# Hordeum vulgare M0XZZ4 Glutamate decarboxylase

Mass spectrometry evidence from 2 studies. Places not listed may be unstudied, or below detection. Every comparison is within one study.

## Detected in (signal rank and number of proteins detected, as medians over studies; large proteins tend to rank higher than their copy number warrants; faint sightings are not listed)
root — rank 140 of 1900 (1 study)
shoot — rank 480 of 1800 (1 study)
root tip — rank 900 of 3900 (1 study)

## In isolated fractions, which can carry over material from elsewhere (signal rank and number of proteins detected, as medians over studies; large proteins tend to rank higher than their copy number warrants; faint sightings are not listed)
root tip, chromosomes — rank 790 of 3400 (1 study)
root tip, chromosome-depleted fraction — rank 1100 of 4200 (1 study)

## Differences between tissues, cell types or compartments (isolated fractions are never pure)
Hordeum vulgare | shoot vs root, untreated | 3.6-fold lower (n=3)